## Chlamydomonas reinhardtii AAD1 – Acetohydroxyacid dehydratase

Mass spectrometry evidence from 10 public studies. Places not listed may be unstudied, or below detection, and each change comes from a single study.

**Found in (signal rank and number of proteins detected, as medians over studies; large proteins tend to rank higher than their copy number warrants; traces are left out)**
cultured cells: #210 of 1900 (9 studies, middle half 180 to 240)

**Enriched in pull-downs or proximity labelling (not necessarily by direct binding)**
HA-tagged uL5 pull-down (chloramphenicol) vs untagged control pull-down [anti-HA pull-downs from Chlamydomonas reinhardtii cells]: 7.1-fold (n=3)
HA-tagged uS3 pull-down (chloramphenicol) vs wild-type untagged control pull-down [anti-HA pull-downs from Chlamydomonas reinhardtii cells]: 8.4-fold (n=3)